**KTI-3 – Putative Kunitz trypsin protease inhibitor, Glycine max [B1ACD3]**

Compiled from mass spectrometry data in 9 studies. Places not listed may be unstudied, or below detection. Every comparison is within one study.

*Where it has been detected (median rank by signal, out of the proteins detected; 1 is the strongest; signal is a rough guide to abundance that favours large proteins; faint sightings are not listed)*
root [rank 70 of 5500 (1 study)]
radicle [rank 170 of 3100 (1 study)]
alternative protein food [rank 380 of 4300 (1 study)]
leaf (Glycine max with Tetranychus urticae) [rank 250 of 840 (1 study)]
leaf [rank 440 of 1800 (4 studies, 170 to 530)]
seed [rank 740 of 3500 (1 study)]
miso (microbial community with Glycine max) [rank 700 of 1200 (1 study)]

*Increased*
first trifoliate leaves of soybean (Williams 82) seedlings grown hydroponically; low phosphate vs high phosphate: 3.9× (n=3)
leaves of soybean plants (Glycine max); Tetranychus urticae infestation (21 days) vs not infested: 3.3× (n=3)